Gallus gallus UTP25 U3 small nucleolar RNA-associated protein 25 homolog

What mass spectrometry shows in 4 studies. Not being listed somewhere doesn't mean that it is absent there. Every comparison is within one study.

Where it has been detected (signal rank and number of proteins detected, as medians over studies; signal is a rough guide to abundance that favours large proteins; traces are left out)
• DT40 cells  #1900 of 5100 (2 studies, 1800 to 1900)
• bursa of Fabricius (Gallus gallus with Reticuloendotheliosis virus)  #2500 of 5600 (1 study)
• midbrain  #2600 of 5800 (1 study)

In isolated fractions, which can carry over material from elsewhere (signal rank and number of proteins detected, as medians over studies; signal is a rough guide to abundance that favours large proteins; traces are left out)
• DT40 cells, chromatin  #310 of 4200 (1 study)